TG 20:2_34:3

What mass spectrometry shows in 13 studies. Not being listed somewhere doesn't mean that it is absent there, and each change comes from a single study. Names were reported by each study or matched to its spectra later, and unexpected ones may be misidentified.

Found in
blood plasma (Homo sapiens) — 4 studies
liver (Mus musculus) — 2 studies
blood serum (Homo sapiens) — 1 study
umbilical cord blood plasma (Homo sapiens) — 1 study
A549 cells (Homo sapiens) — 1 study
liver tumor (Mus musculus) — 1 study
blood plasma (Mus musculus) — 1 study
white adipose tissue (Myotis lucifugus) — 1 study

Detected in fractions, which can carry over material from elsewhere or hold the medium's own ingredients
SH-SY5Y cells, endolysosomes (Homo sapiens) — 1 study

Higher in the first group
doxycycline vs no doxycycline, luciferase construct, in human A549 lung cancer cells with doxycycline-inducible NRF2 shRNA and rescue construct: 1.7-fold (n=4)
TLR2 ligand (48 h) vs no ligand, both preloaded with acetylated LDL, in bone marrow-derived macrophages from male C57BL/6J mice: 2.3-fold (n=4)
TLR3 ligand (48 h) vs no ligand, both preloaded with acetylated LDL, in bone marrow-derived macrophages from male C57BL/6J mice: 5.9-fold (n=4)
TLR4 ligand (48 h) vs no ligand, both preloaded with acetylated LDL, in bone marrow-derived macrophages from male C57BL/6J mice: 13-fold (n=4)
TLR7 ligand (48 h) vs no ligand, both preloaded with acetylated LDL, in bone marrow-derived macrophages from male C57BL/6J mice: 12-fold (n=4)
TLR9 ligand (48 h) vs no ligand, both preloaded with acetylated LDL, in bone marrow-derived macrophages from male C57BL/6J mice: 3.1-fold (n=4)
high fat diet vs control diet, both PBS injected, in liver of adult male C57BL/6N mice: 4.1-fold (n=4)